Lamb1, Laminin subunit beta-1, Mus musculus (entries 1 to 194 of 389)

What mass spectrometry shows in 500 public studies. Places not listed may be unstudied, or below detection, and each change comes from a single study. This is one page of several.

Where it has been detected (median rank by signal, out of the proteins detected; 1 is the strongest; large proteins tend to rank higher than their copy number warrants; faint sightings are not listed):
- peripheral nerve	no. 11 of 2900 (1 study)
- lung fibroblasts	no. 55 of 7100 (1 study)
- sciatic nerve	no. 95 of 5500 (6 studies, 5 to 190)
- kidney glomerulus	no. 150 of 8800 (1 study)
- glomeruli	no. 210 of 9700 (1 study)
- visceral adipose tissue	no. 180 of 6300 (2 studies, 110 to 240)
- cortical astrocytes	no. 180 of 6500 (1 study)
- gonadal adipose tissue	no. 200 of 6400 (1 study)
- diaphragm	no. 200 of 6100 (1 study)
- subcutaneous adipose tissue	no. 210 of 6200 (2 studies, 140 to 280)
- LLC cells	no. 210 of 5500 (1 study)
- KP-1 cells	no. 180 of 3600 (1 study)
- skin fibroblasts	no. 230 of 5400 (1 study)
- epididymal white adipose tissue	no. 220 of 4800 (5 studies, 77 to 670)
- intestinal organoids	no. 230 of 5300 (2 studies, 200 to 260)
- dorsal root ganglion	no. 290 of 7900 (3 studies, 230 to 320)
- muscle	no. 200 of 3500 (2 studies, 190 to 220)
- muscle satellite cells	no. 180 of 2700 (1 study)
- back skin dermis	no. 160 of 1900 (1 study)
- subcutaneous white adipose tissue	no. 280 of 6100 (3 studies, 120 to 420)
- cerebral microvessels	no. 180 of 2300 (1 study)
- gonadal white adipose tissue	no. 120 of 1000 (1 study)
- amniotic fluid	no. 92 of 530 (1 study)
- left ventricle	no. 290 of 4700 (6 studies, 170 to 380)
- right ventricle	no. 290 of 4800 (4 studies, 220 to 370)
- flexor digitorum brevis muscle	no. 180 of 1700 (1 study)
- adipose tissue	no. 370 of 6500 (1 study)
- MII oocytes	no. 330 of 5200 (3 studies, 300 to 450)
- gonadal white adipocytes	no. 420 of 7600 (1 study)
- mesangial cells	no. 290 of 3500 (1 study)
- cortical neurons (Mus musculus with West Nile virus)	no. 340 of 4800 (1 study)
- KPK cells	no. 300 of 3700 (1 study)
- ovary	no. 420 of 6900 (2 studies, 240 to 590)
- embryo head	no. 440 of 7400 (1 study)
- submandibular gland	no. 320 of 3900 (1 study)
- posterior presomitic mesoderm	no. 440 of 7400 (1 study)
- heart	no. 300 of 3400 (36 studies, middle half 160 to 440)
- MH22a cells	no. 410 of 6300 (1 study)
- heart left ventricle	no. 270 of 2500 (8 studies, middle half 210 to 310)
- 1-cell embryo	no. 250 of 2000 (2 studies, 240 to 250)
- metaphase II oocytes	no. 230 of 1600 (1 study)
- embryo	no. 420 of 5400 (2 studies, 410 to 440)
- cardiac outflow tract	no. 460 of 6200 (1 study)
- somites	no. 510 of 7500 (1 study)
- plantaris muscle	no. 100 of 300 (1 study)
- pulmonary artery smooth muscle cells	no. 300 of 2200 (1 study)
- late 1-cell embryo	no. 460 of 5200 (2 studies, 360 to 550)
- heart infarct border zone	no. 340 of 2900 (1 study)
- cecum	no. 420 of 4200 (1 study)
- lung	no. 480 of 5400 (20 studies, middle half 260 to 1100)
- lung tumor	no. 490 of 5500 (1 study)
- anterior presomitic mesoderm	no. 580 of 7500 (1 study)
- ear dermis	no. 300 of 2000 (1 study)
- ileum	no. 430 of 3800 (2 studies, 200 to 670)
- cardiomyocytes	no. 310 of 1800 (3 studies, 110 to 310)
- kidney tubules	no. 570 of 6100 (2 studies, 490 to 650)
- back skin	no. 440 of 3600 (1 study)
- glomerulus	no. 480 of 4200 (5 studies, 84 to 540)
- sublingual gland	no. 470 of 3900 (1 study)
- lung adenocarcinoma cells	no. 560 of 5500 (1 study)
- brown adipose tissue	no. 510 of 4500 (10 studies, middle half 370 to 610)
- ML-1 cells	no. 640 of 7000 (1 study)
- right atrium	no. 570 of 5500 (2 studies, 330 to 810)
- jejunum	no. 580 of 5400 (3 studies, 340 to 700)
- cortical cultures	no. 260 of 1100 (1 study)
- extensor digitorum longus muscle	no. 470 of 3400 (2 studies, 220 to 720)
- left atrium	no. 590 of 5300 (2 studies, 370 to 810)
- TtT/GF cells	no. 360 of 2000 (1 study)
- stomach	no. 740 of 7700 (3 studies, 720 to 760)
- intestinal villus	no. 270 of 1000 (1 study)
- podocytes	no. 630 of 5500 (2 studies, 140 to 1100)
- intestinal smooth muscle	no. 270 of 960 (1 study)
- forebrain	no. 810 of 7600 (1 study)
- primary neurons	no. 890 of 9200 (1 study)
- gastrocnemius muscle	no. 520 of 3100 (6 studies, 460 to 750)
- fibroblasts	no. 760 of 6400 (2 studies, 260 to 1300)
- spinal cord neural stem cells	no. 700 of 5400 (1 study)
- intestine	no. 750 of 6000 (4 studies, 350 to 1600)
- cornea (Mus musculus with Homo sapiens)	no. 280 of 830 (1 study)
- glomerular endothelial cells	no. 620 of 4000 (1 study)
- tibialis anterior muscle	no. 440 of 1900 (4 studies, 400 to 470)
- skeletal muscle	no. 580 of 3300 (15 studies, middle half 360 to 760)
- quadriceps muscle	no. 590 of 3100 (3 studies, 200 to 920)
- CLU177 cells	no. 690 of 4100 (1 study)
- full-grown oocytes	no. 610 of 3200 (2 studies, 580 to 630)
- colon (Mus musculus with Citrobacter rodentium)	no. 770 of 4700 (1 study)
- proximal colon	no. 870 of 5900 (1 study)
- forepaw	no. 670 of 3500 (1 study)
- colon	no. 660 of 3300 (12 studies, middle half 530 to 960)
- NIH-3T3 cells	no. 780 of 4600 (8 studies, middle half 490 to 1000)
- pericytes	no. 840 of 5000 (1 study)
- pancreas	no. 1000 of 7400 (2 studies, 730 to 1300)
- embryonic heart ventricle	no. 270 of 500 (1 study)
- mammary xenograft tumor (Homo sapiens with Mus musculus)	no. 1100 of 8100 (1 study)
- head	no. 920 of 5800 (1 study)
- pancreatic epithelial cells	no. 900 of 5400 (1 study)
- intestinal crypt (Paneth cell-enriched)	no. 390 of 1000 (1 study)
- distal colon	no. 950 of 6000 (1 study)
- triceps brachii muscle	no. 560 of 2000 (1 study)
- primary myoblasts	no. 890 of 5000 (2 studies, 170 to 1600)
- paw skin	no. 1100 of 6900 (2 studies, 660 to 1500)
- blood plasma	no. 530 of 1700 (2 studies, 390 to 680)
- tendon	no. 710 of 3000 (2 studies, 620 to 790)
- embryonic fibroblasts	no. 1000 of 5900 (22 studies, middle half 730 to 1500)
- mIMCD-3 cells	no. 930 of 5100 (2 studies, 910 to 950)
- large intestine	no. 1100 of 7300 (1 study)
- skeletal muscle fibers	no. 540 of 1700 (2 studies, 480 to 600)
- spermatogonia	no. 1000 of 5900 (2 studies, 770 to 1300)
- soleus muscle	no. 780 of 3500 (8 studies, middle half 520 to 1000)
- lens	no. 740 of 3100 (2 studies, 430 to 1100)
- muscle-tendon junction	no. 780 of 3400 (1 study)
- tenocytes	no. 1100 of 6200 (1 study)
- renal proximal tubule cells	no. 610 of 2000 (1 study)
- middle cerebral artery	no. 450 of 1100 (1 study)
- skin	no. 730 of 2700 (3 studies, 490 to 770)
- small intestine	no. 1100 of 6000 (2 studies, 930 to 1200)
- iKras PDAC cells	no. 1000 of 5100 (1 study)
- LM3 cells	no. 1100 of 5800 (1 study)
- cortical thymic epithelial cells	no. 770 of 2900 (1 study)
- kidney	no. 1000 of 5200 (21 studies, middle half 560 to 1600)
- kidney medullary cells	no. 950 of 4200 (1 study)
- blastocyst	no. 990 of 4400 (3 studies, 690 to 2100)
- neuroblastoma tumor	no. 1400 of 8200 (2 studies, 1200 to 1600)
- cecal submucosal edema	no. 700 of 2100 (1 study)
- MEF cells	no. 1100 of 5100 (1 study)
- cornea	no. 500 of 1000 (2 studies, 480 to 510)
- 3T3-L1 adipocytes	no. 880 of 3000 (1 study)
- cochlea	no. 630 of 1500 (1 study)
- MPC3 cells	no. 840 of 2500 (1 study)
- lymph node fibroblastic reticular cells	no. 880 of 2800 (1 study)
- lacrimal gland	no. 670 of 1500 (1 study)
- oocytes	no. 800 of 2000 (7 studies, 91 to 2500)
- CGR8 cells	no. 1400 of 6000 (1 study)
- muscle stem cells	no. 1400 of 5900 (2 studies, 59 to 2700)
- cortical neurons	no. 1400 of 5500 (5 studies, 220 to 1900)
- ileum (Mus musculus with Schistosoma mansoni)	no. 640 of 1100 (1 study)
- alveolar type 2 cells	no. 1200 of 3700 (1 study)
- C2C12 myotubes	no. 1400 of 5400 (2 studies, 1000 to 1900)
- RIL-175 cells	no. 860 of 1900 (1 study)
- tail tendon	no. 960 of 2300 (1 study)
- lung neutrophils	no. 1200 of 3800 (1 study)
- thoracic aorta	no. 1800 of 7900 (1 study)
- neural progenitor cells	no. 1400 of 4600 (2 studies, 460 to 2300)
- small mesenteric artery	no. 680 of 1100 (1 study)
- cerebrospinal fluid	no. 920 of 1900 (3 studies, 840 to 1200)
- C2C12 cells	no. 1600 of 6100 (2 studies, 1400 to 1800)
- cardiac endothelial cells	no. 970 of 2100 (1 study)
- thymus	no. 1900 of 7900 (2 studies, 1800 to 2000)
- embryonic stem cells	no. 1500 of 4900 (17 studies, middle half 910 to 2300)
- intestinal crypts	no. 1300 of 3800 (2 studies, 480 to 2200)
- Y1 cells	no. 1300 of 3400 (1 study)
- rectus femoris muscle	no. 1200 of 2700 (1 study)
- neocortex	no. 1600 of 5100 (1 study)
- pancreatic cancer cells	no. 1900 of 7100 (1 study)
- calvarial osteoblasts	no. 1600 of 4800 (1 study)
- aortic root	no. 1200 of 2400 (1 study)
- gastruloids	no. 1700 of 5000 (1 study)
- superior mesenteric artery	no. 1200 of 2400 (1 study)
- granulosa cells	no. 1400 of 3200 (1 study)
- spermatocytes	no. 2100 of 7000 (1 study)
- pancreatic ductal adenocarcinoma xenograft (Homo sapiens with Mus musculus)	no. 1400 of 2800 (1 study)
- lung tumor-derived cells	no. 1100 of 1800 (1 study)
- CT26 cells	no. 1200 of 2100 (1 study)
- N9 microglia	no. 2100 of 6300 (1 study)
- pancreatic cancer organoids	no. 1900 of 5100 (1 study)
- Pfa1 cells	no. 1800 of 4100 (1 study)
- blood myeloid cells	no. 2200 of 6000 (1 study)
- fetal liver HSPCs	no. 1700 of 3800 (1 study)
- B16-F10 cells	no. 2400 of 7400 (1 study)
- retinal progenitor cells	no. 2000 of 4700 (1 study)
- testis	no. 2600 of 7800 (4 studies, 860 to 4600)
- neural stem cells	no. 1800 of 4000 (3 studies, 1200 to 4200)
- aorta	no. 2000 of 4400 (3 studies, 1800 to 2500)
- Purkinje cells	no. 1500 of 2600 (1 study)
- germinal vesicle oocytes	no. 1900 of 3800 (2 studies, 500 to 3300)
- small cell lung cancer cells	no. 2400 of 5700 (1 study)
- late 2-cell embryo	no. 2400 of 5200 (2 studies, 1900 to 2900)
- prostate	no. 1900 of 3100 (2 studies, 1600 to 2100)
- cerebral cortex	no. 2800 of 7000 (5 studies, 2300 to 4200)
- spinal cord	no. 2000 of 3500 (3 studies, 1500 to 2400)
- colon epithelial cells	no. 2700 of 6200 (2 studies, 1000 to 4500)
- oocytes and preimplantation embryos	no. 1800 of 2600 (1 study)
- brain endothelial cells	no. 2200 of 3700 (4 studies, 1800 to 3500)
- mini-oocytes	no. 2900 of 6000 (1 study)
- liver	no. 2800 of 6000 (25 studies, middle half 1800 to 3700)
- pancreatic islets	no. 3400 of 8400 (3 studies, 2100 to 4300)
- calvaria	no. 2500 of 4600 (1 study)
- cortico-hippocampal neurons	no. 2300 of 3800 (1 study)
- hippocampal neurons	no. 3300 of 7300 (2 studies, 1300 to 5300)
- cultured microglia	no. 3300 of 7000 (1 study)
- striatum	no. 3500 of 7700 (2 studies, 2700 to 4300)
- brain	no. 3400 of 6900 (16 studies, middle half 2600 to 3700)
- liver-recruited macrophages	no. 2800 of 4600 (1 study)
- astrocytes	no. 3400 of 6200 (1 study)